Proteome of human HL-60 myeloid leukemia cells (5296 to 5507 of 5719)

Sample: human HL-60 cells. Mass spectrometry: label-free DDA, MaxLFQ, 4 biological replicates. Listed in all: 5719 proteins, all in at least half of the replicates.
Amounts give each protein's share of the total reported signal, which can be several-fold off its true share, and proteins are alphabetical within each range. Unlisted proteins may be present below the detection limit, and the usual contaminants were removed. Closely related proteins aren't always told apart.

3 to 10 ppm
gene name,description
AAMDC,Mth938 domain-containing protein
ACSS1,"Acetyl-coenzyme A synthetase 2-like, mitochondrial"
ADD2,Beta-adducin
AIF1,Allograft inflammatory factor 1
ALDH3B1,Aldehyde dehydrogenase family 3 member B1
ALDH8A1,2-aminomuconic semialdehyde dehydrogenase
ALKBH4,Alpha-ketoglutarate-dependent dioxygenase alkB homolog 4
ANKRD54,Ankyrin repeat domain-containing protein 54
ARHGAP5,Rho GTPase-activating protein 5
ARHGEF10,Rho guanine nucleotide exchange factor 10
ASB6,Ankyrin repeat and SOCS box protein 6
ATG2B,Autophagy-related protein 2 homolog B
ATXN7L3B,Ataxin-7-like protein 3B
C14orf119,Uncharacterized protein C14orf119
C15orf40,UPF0235 protein C15orf40
C1orf52,UPF0690 protein C1orf52
C5orf22,UPF0489 protein C5orf22
CAPN12,Calpain-12
CCDC117,Coiled-coil domain-containing protein 117
CCNB1,G2/mitotic-specific cyclin-B1
CCNDBP1,Cyclin-D1-binding protein 1
CD58,Lymphocyte function-associated antigen 3
CENPP,Centromere protein P
CEP135,Centrosomal protein of 135 kDa
CEP76,Centrosomal protein of 76 kDa
CHCHD1,Small ribosomal subunit protein mS37
CHST12,Carbohydrate sulfotransferase 12
CHSY1,Chondroitin sulfate synthase 1
CHTF8,Chromosome transmission fidelity protein 8 homolog
CLASRP,CLK4-associating serine/arginine rich protein
CLK2,Dual specificity protein kinase CLK2
COMP,Cartilage oligomeric matrix protein
CORO2A,Coronin-2A
COX19,Cytochrome c oxidase assembly protein COX19
CRCP,DNA-directed RNA polymerase III subunit RPC9
DAG1,Dystroglycan 1
DENND1C,DENN domain-containing protein 1C
DHX32,Putative pre-mRNA-splicing factor ATP-dependent RNA helicase DHX32
DHX34,Probable ATP-dependent RNA helicase DHX34
DNA2,DNA replication ATP-dependent helicase/nuclease DNA2
DNAAF2,Protein kintoun
EDEM2,ER degradation-enhancing alpha-mannosidase-like protein 2
EFEMP1,EGF-containing fibulin-like extracellular matrix protein 1
EPC1,Enhancer of polycomb homolog 1
EPX,Eosinophil peroxidase
ERC1,ELKS/Rab6-interacting/CAST family member 1
EVI2B,Protein EVI2B
EXOG,"Nuclease EXOG, mitochondrial"
FAM8A1,Protein FAM8A1
FBXL18,F-box/LRR-repeat protein 18
FBXL19,F-box/LRR-repeat protein 19
FBXO30,F-box only protein 30
FCGR2A,Low affinity immunoglobulin gamma Fc region receptor II-a
FCHSD2,F-BAR and double SH3 domains protein 2
FIRRM,FIGNL1-interacting regulator of recombination and mitosis
FRMPD3,FERM and PDZ domain-containing protein 3
FRRS1,Ferric-chelate reductase 1
FUCA2,Plasma alpha-L-fucosidase
FUT7,"Alpha-(1,3)-fucosyltransferase 7"
GLT8D1,Glycosyltransferase 8 domain-containing protein 1
GLTP,Glycolipid transfer protein
GNPTG,N-acetylglucosamine-1-phosphotransferase subunit gamma
GPN3,GPN-loop GTPase 3
GPR89B/GPR89A,Golgi pH regulator B
GSE1,Genetic suppressor element 1
HDAC10,Polyamine deacetylase HDAC10
HS6ST1,Heparan-sulfate 6-O-sulfotransferase 1
HUS1,Checkpoint protein HUS1
IFT27,Intraflagellar transport protein 27 homolog
IGFBP4,Insulin-like growth factor-binding protein 4
INIP,SOSS complex subunit C
IRS2,Insulin receptor substrate 2
ITFG1,T-cell immunomodulatory protein
JMJD1C,Probable JmjC domain-containing histone demethylation protein 2C
KANSL2,KAT8 regulatory NSL complex subunit 2
KCTD5,BTB/POZ domain-containing protein KCTD5
KLHL7,Kelch-like protein 7
L3HYPDH,Trans-3-hydroxy-L-proline dehydratase
LARP1B,La-related protein 1B
LENG9,Leukocyte receptor cluster member 9
LLGL1,Lethal(2) giant larvae protein homolog 1
LPGAT1,Acyl-CoA:lysophosphatidylglycerol acyltransferase 1
LRMDA,Leucine-rich melanocyte differentiation-associated protein
LY75,Lymphocyte antigen 75
LYSMD2,LysM and putative peptidoglycan-binding domain-containing protein 2
MAN1A2,"Mannosyl-oligosaccharide 1,2-alpha-mannosidase IB"
MED11,Mediator of RNA polymerase II transcription subunit 11
MED31,Mediator of RNA polymerase II transcription subunit 31
METAP1D,"Methionine aminopeptidase 1D, mitochondrial"
MGAT4B,"Alpha-1,3-mannosyl-glycoprotein 4-beta-N-acetylglucosaminyltransferase B"
MICALL2,MICAL-like protein 2
MMAA,"Methylmalonic aciduria type A protein, mitochondrial"
MND1,Meiotic nuclear division protein 1 homolog
MOB3A,MOB kinase activator 3A
MRM2,"rRNA methyltransferase 2, mitochondrial"
NAGLU,Alpha-N-acetylglucosaminidase
NAGPA,N-acetylglucosamine-1-phosphodiester alpha-N-acetylglucosaminidase
NCBP2AS2,Protein NCBP2AS2
NCKAP1,Nck-associated protein 1
NCS1,Neuronal calcium sensor 1
NFRKB,Nuclear factor related to kappa-B-binding protein
NISCH,Nischarin
NLRX1,NLR family member X1
NME6,Nucleoside diphosphate kinase 6
NQO1,NAD(P)H dehydrogenase [quinone] 1
NSL1,Kinetochore-associated protein NSL1 homolog
NUDT3,Diphosphoinositol polyphosphate phosphohydrolase 1
NUS1,Dehydrodolichyl diphosphate synthase complex subunit NUS1
ORMDL3,ORM1-like protein 3
P2RX4,P2X purinoceptor 4
PACC1,Proton-activated chloride channel
PARP16,Protein mono-ADP-ribosyltransferase PARP16
PBX2,Pre-B-cell leukemia transcription factor 2
PHACTR4,Phosphatase and actin regulator 4
PI4K2B,Phosphatidylinositol 4-kinase type 2-beta
PLD4,5'-3' exonuclease PLD4
PODXL2,Podocalyxin-like protein 2
POLR2M,"DNA-directed RNA polymerase II subunit GRINL1A, isoforms 4/5"
POMGNT2,"Protein O-linked-mannose beta-1,4-N-acetylglucosaminyltransferase 2"
PPM1L,Protein phosphatase 1L
PRMT6,Protein arginine N-methyltransferase 6
PRMT9,Protein arginine N-methyltransferase 9
PRPF18,Pre-mRNA-splicing factor 18
PSMC3IP,Homologous-pairing protein 2 homolog
QNG1,Queuosine 5'-phosphate N-glycosylase/hydrolase
R3HCC1,R3H and coiled-coil domain-containing protein 1
RAB31,Ras-related protein Rab-31
RASAL1,RasGAP-activating-like protein 1
RP9,Retinitis pigmentosa 9 protein
RPP25L,Ribonuclease P protein subunit p25-like protein
RPS19BP1,Active regulator of SIRT1
RSAD1,"Radical S-adenosyl methionine domain-containing protein 1, mitochondrial"
RUSC1,AP-4 complex accessory subunit RUSC1
RXRA,Retinoic acid receptor RXR-alpha
SDHAF3,"Succinate dehydrogenase assembly factor 3, mitochondrial"
SDHAF4,"Succinate dehydrogenase assembly factor 4, mitochondrial"
SEMA4A,Semaphorin-4A
SLC25A30,Kidney mitochondrial carrier protein 1
SLC25A4,ADP/ATP translocase 1
SLC35B3,Adenosine 3'-phospho 5'-phosphosulfate transporter 2
SMG5,Nonsense-mediated mRNA decay factor SMG5
SNRNP27,U4/U6.U5 small nuclear ribonucleoprotein 27 kDa protein
SNX11,Sorting nexin-11
SNX20,Sorting nexin-20
SNX4,Sorting nexin-4
SPG11,Spatacsin
SPPL2A,Signal peptide peptidase-like 2A
SPRYD3,SPRY domain-containing protein 3
STK25,Serine/threonine-protein kinase 25
STXBP5,Syntaxin-binding protein 5
SUDS3,Sin3 histone deacetylase corepressor complex component SDS3
SURF1,Surfeit locus protein 1
TADA1,Transcriptional adapter 1
TAF8,Transcription initiation factor TFIID subunit 8
TDRD3,Tudor domain-containing protein 3
TENT2,Poly(A) RNA polymerase GLD2
TGFBR1,TGF-beta receptor type-1
TLR2,Toll-like receptor 2
TMEM65,Transmembrane protein 65
TNFAIP8L2,Tumor necrosis factor alpha-induced protein 8-like protein 2
TNFRSF1A,Tumor necrosis factor receptor superfamily member 1A
TRAPPC13,Trafficking protein particle complex subunit 13
TRIM11,E3 ubiquitin-protein ligase TRIM11
TWF1,Twinfilin-1
USF2,Upstream stimulatory factor 2
VGLL4,Transcription cofactor vestigial-like protein 4
WDR13,WD repeat-containing protein 13
WDR59,GATOR2 complex protein WDR59
WDTC1,WD and tetratricopeptide repeats protein 1
YBEY,Endoribonuclease YbeY
YEATS2,YEATS domain-containing protein 2
YIPF6,Protein YIPF6
YJU2,Splicing factor YJU2
YY1AP1,YY1-associated protein 1
ZBED4,Zinc finger BED domain-containing protein 4
ZBTB40,Zinc finger and BTB domain-containing protein 40
ZCCHC4,rRNA N(6)-adenosine-methyltransferase ZCCHC4
ZDHHC5,Palmitoyltransferase ZDHHC5
ZFAND5,AN1-type zinc finger protein 5
ZFC3H1,Zinc finger C3H1 domain-containing protein
ZFX/ZFY,Zinc finger X-chromosomal protein
ZKSCAN8,Zinc finger protein with KRAB and SCAN domains 8

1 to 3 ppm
symbol,description
AGO3,Protein argonaute-3
ANTXR2,Anthrax toxin receptor 2
ATP6V0C,V-type proton ATPase 16 kDa proteolipid subunit c
B4GALT5,"Beta-1,4-galactosyltransferase 5"
BCL7B,B-cell CLL/lymphoma 7 protein family member B
BRAF,Serine/threonine-protein kinase B-raf
BSDC1,BSD domain-containing protein 1
CHKA,Choline kinase alpha
CYBRD1,Plasma membrane ascorbate-dependent reductase CYBRD1
DNAJC1,DnaJ homolog subfamily C member 1
DNAJC12,DnaJ homolog subfamily C member 12
DOT1L,"Histone-lysine N-methyltransferase, H3 lysine-79 specific"
ERICH1,Glutamate-rich protein 1
FRA10AC1,Protein FRA10AC1
HAUS8,HAUS augmin-like complex subunit 8
LRRC14,Leucine-rich repeat-containing protein 14
MALT1,Mucosa-associated lymphoid tissue lymphoma translocation protein 1
MARCHF6,E3 ubiquitin-protein ligase MARCHF6
MMACHC,Cyanocobalamin reductase / alkylcobalamin dealkylase
MRS2,"Magnesium transporter MRS2 homolog, mitochondrial"
NCOA4,Nuclear receptor coactivator 4
PIK3CB,"Phosphatidylinositol 4,5-bisphosphate 3-kinase catalytic subunit beta isoform"
RETREG2,Reticulophagy regulator 2
STK3,Serine/threonine-protein kinase 3
TOR2A,Torsin-2A
TRAPPC2/TRAPPC2B,Trafficking protein particle complex subunit 2
TRIM38,E3 ubiquitin-protein ligase TRIM38
TRIM41,E3 ubiquitin-protein ligase TRIM41
ULK3,Serine/threonine-protein kinase ULK3
USP1,Ubiquitin carboxyl-terminal hydrolase 1